Uncharacterized protein (5571937) in Aedes aegypti [Q16VV9]

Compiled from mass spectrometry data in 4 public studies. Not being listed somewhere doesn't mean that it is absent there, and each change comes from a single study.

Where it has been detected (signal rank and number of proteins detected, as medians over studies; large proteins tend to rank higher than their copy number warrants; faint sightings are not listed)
Aag-2 cells | #190 of 1400 (1 study)
Aag-2 cells (Aedes aegypti with Chikungunya virus) | #230 of 1300 (1 study)
midgut | #440 of 2900 (1 study)
testis (Aedes aegypti with Wolbachia pipientis) | #660 of 2400 (1 study)
adult female | #300 of 450 (1 study)
larva | #470 of 860 (1 study)

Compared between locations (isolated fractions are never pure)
early embryo vs testis [Aedes aegypti]: quantified only in testis (n=3)